# Proteome of human fibrolamellar hepatocellular carcinoma and adjacent non-neoplastic liver, pooled (1 to 345 of 4486)

Fibrolamellar hepatocellular carcinoma is a rare primary liver cancer of adolescents and young adults, usually driven by a chromosome 19 deletion that fuses the first exon of DNAJB1 to the catalytic subunit of protein kinase A (PRKACA). This produces a catalytically active kinase fusion. Tumors and adjacent non-neoplastic liver were quick-frozen at surgical resection, and their proteins were quantified together by tandem mass tag labelling. This page pools tumor and adjacent liver into one ranking.

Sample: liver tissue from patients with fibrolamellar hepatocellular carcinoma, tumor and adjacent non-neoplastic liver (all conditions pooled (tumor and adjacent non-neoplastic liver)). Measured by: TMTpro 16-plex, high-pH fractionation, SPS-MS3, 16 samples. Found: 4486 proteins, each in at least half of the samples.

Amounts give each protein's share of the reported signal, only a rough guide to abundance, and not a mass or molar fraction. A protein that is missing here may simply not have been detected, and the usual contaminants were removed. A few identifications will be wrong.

| Rank | Symbol | Amount (%) |
| --- | --- | --- |
| 1 | ALB | 4.1 |
| 2 | CPS1 | 2.1 |
| 3 | HBB | 1.4 |
| 4 | HBA1 | 1.4 |
| 5 | ADH1B | 1 |
| 6 | ACTG1 | 0.82 |
| 7 | ALDOB | 0.81 |
| 8 | MYH9 | 0.71 |
| 9 | HSPD1 | 0.68 |
| 10 | FABP1 | 0.6 |
| 11 | AHNAK | 0.52 |
| 12 | FLNB | 0.5 |
| 13 | KRT8 | 0.47 |
| 14 | P4HB | 0.47 |
| 15 | SERPINA1 | 0.45 |
| 16 | C3 | 0.45 |
| 17 | HSP90B1 | 0.37 |
| 18 | ATP5F1A | 0.36 |
| 19 | TLN1 | 0.36 |
| 20 | SPTAN1 | 0.36 |
| 21 | PRDX6 | 0.36 |
| 22 | HADHA | 0.36 |
| 23 | SPTBN1 | 0.35 |
| 24 | PLEC | 0.34 |
| 25 | HSPA8 | 0.33 |
| 26 | GAPDH | 0.32 |
| 27 | ALDH2 | 0.32 |
| 28 | FLNA | 0.32 |
| 29 | ATP5F1B | 0.32 |
| 30 | ENO1 | 0.32 |
| 31 | AGXT | 0.32 |
| 32 | HMGCS2 | 0.32 |
| 33 | FBP1 | 0.31 |
| 34 | CES1 | 0.31 |
| 35 | AOX1 | 0.31 |
| 36 | LUM | 0.29 |
| 37 | HSD17B4 | 0.29 |
| 38 | EEF1A1P5/EEF1A1 | 0.28 |
| 39 | APOB | 0.28 |
| 40 | A2M | 0.28 |
| 41 | UGP2 | 0.27 |
| 42 | YWHAZ | 0.27 |
| 43 | ACAA2 | 0.27 |
| 44 | PYGL | 0.27 |
| 45 | GLUD1 | 0.26 |
| 46 | HSPA5 | 0.26 |
| 47 | ACAT1 | 0.26 |
| 48 | FASN | 0.25 |
| 49 | EEF2 | 0.25 |
| 50 | PGK1 | 0.25 |
| 51 | ACTN4 | 0.24 |
| 52 | HP | 0.24 |
| 53 | ADH1C | 0.24 |
| 54 | ANXA5 | 0.24 |
| 55 | VCL | 0.24 |
| 56 | MTHFD1 | 0.23 |
| 57 | LMNA | 0.23 |
| 58 | COL14A1 | 0.23 |
| 59 | FGA | 0.23 |
| 60 | PC | 0.23 |
| 61 | ECHS1 | 0.22 |
| 62 | CLTC | 0.22 |
| 63 | GPI | 0.22 |
| 64 | ALDH1A1 | 0.22 |
| 65 | MYH10 | 0.22 |
| 66 | ADH4 | 0.22 |
| 67 | TF | 0.22 |
| 68 | PRDX1 | 0.22 |
| 69 | CAT | 0.21 |
| 70 | DYNC1H1 | 0.21 |
| 71 | ALDH1L1 | 0.2 |
| 72 | ALDH6A1 | 0.19 |
| 73 | TPI1 | 0.19 |
| 74 | H2BC14/H2BC15/H2BC9/… | 0.19 |
| 75 | GATM | 0.18 |
| 76 | LAP3 | 0.18 |
| 77 | GOT2 | 0.18 |
| 78 | IGHG1 | 0.18 |
| 79 | YWHAE | 0.18 |
| 80 | ASS1 | 0.18 |
| 81 | NNT | 0.18 |
| 82 | HSPA9 | 0.18 |
| 83 | SOD2 | 0.18 |
| 84 | TUBA1B | 0.18 |
| 85 | VIM | 0.17 |
| 86 | HSP90AB1 | 0.17 |
| 87 | VCP | 0.17 |
| 88 | BHMT | 0.17 |
| 89 | UGDH | 0.17 |
| 90 | PRKDC | 0.17 |
| 91 | PEBP1 | 0.17 |
| 92 | RRBP1 | 0.17 |
| 93 | PDIA4 | 0.16 |
| 94 | NNMT | 0.16 |
| 95 | ACSL1 | 0.16 |
| 96 | IDH1 | 0.16 |
| 97 | ANXA4 | 0.16 |
| 98 | HPD | 0.16 |
| 99 | ETFA | 0.16 |
| 100 | ASL | 0.16 |
| 101 | TST | 0.16 |
| 102 | CALR | 0.16 |
| 103 | APOA1 | 0.16 |
| 104 | IDH2 | 0.15 |
| 105 | FGG | 0.15 |
| 106 | KRT18 | 0.15 |
| 107 | PDIA3 | 0.15 |
| 108 | ANXA6 | 0.15 |
| 109 | EPHX1 | 0.15 |
| 110 | TGM2 | 0.15 |
| 111 | PCK2 | 0.15 |
| 112 | ATP5F1C | 0.15 |
| 113 | MYH11 | 0.15 |
| 114 | OTC | 0.15 |
| 115 | PPIA | 0.15 |
| 116 | IQGAP2 | 0.14 |
| 117 | ALDH4A1 | 0.14 |
| 118 | C4B | 0.14 |
| 119 | FN1 | 0.14 |
| 120 | MTTP | 0.14 |
| 121 | ACSM2A | 0.14 |
| 122 | FTCD | 0.14 |
| 123 | PGM1 | 0.14 |
| 124 | FH | 0.14 |
| 125 | PLS3 | 0.14 |
| 126 | FAH | 0.14 |
| 127 | CFB | 0.14 |
| 128 | COL6A3 | 0.13 |
| 129 | HSP90AA1 | 0.13 |
| 130 | TALDO1 | 0.13 |
| 131 | ABAT | 0.13 |
| 132 | CTSD | 0.13 |
| 133 | GC | 0.13 |
| 134 | MGST1 | 0.13 |
| 135 | MSN | 0.13 |
| 136 | ARG1 | 0.13 |
| 137 | ACADVL | 0.13 |
| 138 | AGL | 0.13 |
| 139 | LRPPRC | 0.13 |
| 140 | SUCLG1 | 0.13 |
| 141 | IGKC | 0.13 |
| 142 | SCP2 | 0.13 |
| 143 | EPRS1 | 0.12 |
| 144 | GSTK1 | 0.12 |
| 145 | PSME1 | 0.12 |
| 146 | SELENBP1 | 0.12 |
| 147 | TUBB | 0.12 |
| 148 | AKR1C3 | 0.12 |
| 149 | CTH | 0.12 |
| 150 | ACTN1 | 0.12 |
| 151 | CCT8 | 0.12 |
| 152 | EHHADH | 0.12 |
| 153 | HYOU1 | 0.12 |
| 154 | COPA | 0.12 |
| 155 | TYMP | 0.12 |
| 156 | MDH2 | 0.12 |
| 157 | HSPA1B/HSPA1A | 0.11 |
| 158 | AHCY | 0.11 |
| 159 | UBA1 | 0.11 |
| 160 | BGN | 0.11 |
| 161 | ARF5 | 0.11 |
| 162 | ACO1 | 0.11 |
| 163 | CANX | 0.11 |
| 164 | CNDP2 | 0.11 |
| 165 | HDLBP | 0.11 |
| 166 | ALDH7A1 | 0.11 |
| 167 | HSDL2 | 0.11 |
| 168 | GDI2 | 0.11 |
| 169 | IQGAP1 | 0.11 |
| 170 | ACO2 | 0.11 |
| 171 | DCN | 0.11 |
| 172 | PRDX2 | 0.11 |
| 173 | CA2 | 0.11 |
| 174 | HIBCH | 0.11 |
| 175 | ACADS | 0.11 |
| 176 | CFH | 0.1 |
| 177 | DECR1 | 0.1 |
| 178 | FGB | 0.1 |
| 179 | MAT1A | 0.1 |
| 180 | ADH5 | 0.1 |
| 181 | RPSA | 0.1 |
| 182 | ALDH9A1 | 0.1 |
| 183 | STIP1 | 0.1 |
| 184 | CRYZ | 0.099 |
| 185 | DCXR | 0.098 |
| 186 | CFL2 | 0.097 |
| 187 | GOT1 | 0.096 |
| 188 | PKM | 0.096 |
| 189 | PHB2 | 0.096 |
| 190 | PAH | 0.095 |
| 191 | CFL1 | 0.095 |
| 192 | NME2 | 0.094 |
| 193 | IGHM | 0.093 |
| 194 | ACAA1 | 0.092 |
| 195 | AARS1 | 0.092 |
| 196 | PCCA | 0.092 |
| 197 | RPN1 | 0.091 |
| 198 | NCL | 0.091 |
| 199 | BLVRB | 0.09 |
| 200 | HSPG2 | 0.09 |
| 201 | GPT | 0.09 |
| 202 | NAMPT | 0.089 |
| 203 | SND1 | 0.089 |
| 204 | TUFM | 0.089 |
| 205 | SERPINA3 | 0.089 |
| 206 | AKR1A1 | 0.089 |
| 207 | AK2 | 0.088 |
| 208 | AIFM1 | 0.086 |
| 209 | GLDC | 0.086 |
| 210 | ETFB | 0.086 |
| 211 | AP2B1 | 0.085 |
| 212 | POR | 0.085 |
| 213 | LDHA | 0.085 |
| 214 | SLC25A5 | 0.085 |
| 215 | ACOX1 | 0.085 |
| 216 | SDHA | 0.085 |
| 217 | XRCC6 | 0.084 |
| 218 | GSTA2 | 0.084 |
| 219 | TAGLN2 | 0.084 |
| 220 | MVP | 0.084 |
| 221 | SOD1 | 0.084 |
| 222 | ECH1 | 0.083 |
| 223 | TGFBI | 0.082 |
| 224 | ANXA2/ANXA2P2 | 0.082 |
| 225 | HNRNPU | 0.082 |
| 226 | CYP2C9 | 0.082 |
| 227 | CAP1 | 0.081 |
| 228 | UGT1A6 | 0.08 |
| 229 | ADH1A | 0.08 |
| 230 | GANAB | 0.08 |
| 231 | IVD | 0.079 |
| 232 | AASS | 0.079 |
| 233 | DMGDH | 0.079 |
| 234 | CCT5 | 0.078 |
| 235 | ACADSB | 0.078 |
| 236 | SLC25A13 | 0.077 |
| 237 | CBR1 | 0.077 |
| 238 | KNG1 | 0.077 |
| 239 | HMGCL | 0.076 |
| 240 | DPYS | 0.076 |
| 241 | MMUT | 0.076 |
| 242 | COPB1 | 0.076 |
| 243 | SLC27A5 | 0.076 |
| 244 | LONP1 | 0.076 |
| 245 | AP2A2 | 0.075 |
| 246 | COPG1 | 0.075 |
| 247 | TKT | 0.074 |
| 248 | CALM3/CALM2/CALM1 | 0.074 |
| 249 | MAOB | 0.074 |
| 250 | HAO1 | 0.074 |
| 251 | LRP1 | 0.073 |
| 252 | PFN1 | 0.073 |
| 253 | PTGR1 | 0.073 |
| 254 | FMO3 | 0.073 |
| 255 | ADH6 | 0.072 |
| 256 | OGDH | 0.072 |
| 257 | CS | 0.072 |
| 258 | EIF3A | 0.072 |
| 259 | CKAP4 | 0.072 |
| 260 | CTNNA1 | 0.072 |
| 261 | HNMT | 0.072 |
| 262 | VAT1 | 0.072 |
| 263 | PCBP1 | 0.072 |
| 264 | FMO5 | 0.072 |
| 265 | RPS2 | 0.071 |
| 266 | TKFC | 0.071 |
| 267 | DSP | 0.071 |
| 268 | SAR1A | 0.07 |
| 269 | GSTO1 | 0.07 |
| 270 | SERPINC1 | 0.07 |
| 271 | CPT2 | 0.07 |
| 272 | HSPA4 | 0.069 |
| 273 | AKR1C1 | 0.069 |
| 274 | ALDH5A1 | 0.069 |
| 275 | LCP1 | 0.068 |
| 276 | HADH | 0.068 |
| 277 | HNRNPK | 0.068 |
| 278 | SERPING1 | 0.068 |
| 279 | YWHAQ | 0.067 |
| 280 | PPIB | 0.067 |
| 281 | RARS1 | 0.067 |
| 282 | QDPR | 0.067 |
| 283 | ACY1 | 0.067 |
| 284 | GFPT1 | 0.066 |
| 285 | VARS1 | 0.066 |
| 286 | COPB2 | 0.066 |
| 287 | GPD1 | 0.066 |
| 288 | EPHX2 | 0.066 |
| 289 | SDHB | 0.065 |
| 290 | SPR | 0.065 |
| 291 | HADHB | 0.065 |
| 292 | EIF4A1 | 0.065 |
| 293 | UGT2B17 | 0.065 |
| 294 | NAPA | 0.065 |
| 295 | Chimera | 0.065 |
| 296 | DDB1 | 0.065 |
| 297 | SHMT1 | 0.065 |
| 298 | HSPB1 | 0.064 |
| 299 | CCT2 | 0.064 |
| 300 | KTN1 | 0.064 |
| 301 | ATIC | 0.064 |
| 302 | HNRNPM | 0.063 |
| 303 | EEF1G | 0.063 |
| 304 | ABHD14B | 0.063 |
| 305 | LMNB1 | 0.063 |
| 306 | VDAC1 | 0.062 |
| 307 | ARPC2 | 0.062 |
| 308 | CALD1 | 0.062 |
| 309 | DDAH1 | 0.062 |
| 310 | SEC31A | 0.062 |
| 311 | MYH14 | 0.062 |
| 312 | HPX | 0.062 |
| 313 | PPP2R1A | 0.062 |
| 314 | XPO1 | 0.062 |
| 315 | ESD | 0.061 |
| 316 | GAA | 0.061 |
| 317 | UQCRC2 | 0.061 |
| 318 | ACLY | 0.061 |
| 319 | RPN2 | 0.061 |
| 320 | USO1 | 0.061 |
| 321 | ALDH3A2 | 0.061 |
| 322 | SLC27A2 | 0.061 |
| 323 | SORD | 0.06 |
| 324 | ACOT2 | 0.06 |
| 325 | MYLK | 0.06 |
| 326 | RPLP0/RPLP0P6 | 0.06 |
| 327 | C5 | 0.06 |
| 328 | ITIH4 | 0.06 |
| 329 | ACTA2/ACTG2 | 0.06 |
| 330 | CCT3 | 0.06 |
| 331 | TRAP1 | 0.06 |
| 332 | RPS10 | 0.06 |
| 333 | AKR7A3 | 0.059 |
| 334 | MAOA | 0.059 |
| 335 | LASP1 | 0.059 |
| 336 | KYNU | 0.059 |
| 337 | CRYL1 | 0.059 |
| 338 | LDHB | 0.059 |
| 339 | PCK1 | 0.059 |
| 340 | TCP1 | 0.059 |
| 341 | SYNCRIP | 0.059 |
| 342 | CCT7 | 0.059 |
| 343 | RTRAF | 0.059 |
| 344 | SARDH | 0.059 |
| 345 | PDCD6IP | 0.059 |

Hepatocyte proteins lead the list, including albumin, the urea-cycle enzyme carbamoyl-phosphate synthase 1, aldolase B and liver fatty acid-binding protein. Hemoglobin chains near the top come from blood retained in the resected tissue. Because tumor and adjacent liver are combined, the ranking mixes two quite different tissues. The 16 samples are paired tumor and adjacent-liver samples from eight patients, not 16 independent individuals.